## LOC100430319 – PZP alpha-2-macroglobulin like, Macaca mulatta

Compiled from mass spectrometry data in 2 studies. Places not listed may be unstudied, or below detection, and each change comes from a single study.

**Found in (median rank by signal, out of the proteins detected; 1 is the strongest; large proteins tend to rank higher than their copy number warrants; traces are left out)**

skin of back  #340 of 5300 (1 study)
spleen  #640 of 6400 (1 study)
stomach  #730 of 6600 (1 study)
femoral vein  #750 of 3300 (1 study)
superior temporal gyrus  #1400 of 6000 (1 study)
hippocampus  #1400 of 5800 (1 study)
supramarginal gyrus  #1600 of 6200 (1 study)
liver  #1600 of 4900 (1 study)
lung  #1700 of 6200 (1 study)
femoral artery  #1700 of 3500 (1 study)
duodenum  #2500 of 5900 (1 study)
aortic arch  #2500 of 4800 (1 study)
heart  #2100 of 3300 (1 study)
uterus  #2800 of 4800 (1 study)
kidney  #3100 of 5900 (1 study)
carotid artery  #2700 of 4500 (1 study)
thyroid gland  #2900 of 5000 (1 study)
fallopian tube  #3600 of 6400 (1 study)
cecum  #3900 of 6500 (1 study)
adrenal gland  #4100 of 7100 (1 study)
pituitary gland  #4300 of 7200 (1 study)
thymus  #4600 of 6800 (1 study)

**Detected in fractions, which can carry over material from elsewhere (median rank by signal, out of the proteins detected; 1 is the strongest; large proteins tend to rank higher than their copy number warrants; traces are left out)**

blood plasma, depleted of abundant proteins  #51 of 300 (1 study)